== FTL, Ferritin light chain in Canis lupus [Q53VB8] ==

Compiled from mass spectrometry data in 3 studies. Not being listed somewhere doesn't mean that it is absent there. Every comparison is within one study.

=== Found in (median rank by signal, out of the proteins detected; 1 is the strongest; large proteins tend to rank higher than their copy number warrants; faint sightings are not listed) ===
• mammary tumor — no. 30 of 2000 (1 study)
• mammary gland stroma — no. 46 of 160 (1 study)

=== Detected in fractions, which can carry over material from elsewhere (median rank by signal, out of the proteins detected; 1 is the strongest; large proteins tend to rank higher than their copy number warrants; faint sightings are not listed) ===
• cerebrospinal fluid, SEC fraction 5 — no. 180 of 1200 (1 study)

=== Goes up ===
• laser-capture microdissected stroma of canine simple mammary carcinoma tissue | cancer-associated stroma vs matched normal stroma | 2-fold (n=14)

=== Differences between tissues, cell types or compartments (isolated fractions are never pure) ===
• pooled cerebrospinal fluid from dogs | SEC fraction 3 vs SEC fraction 5 | 4.1-fold lower (n=3)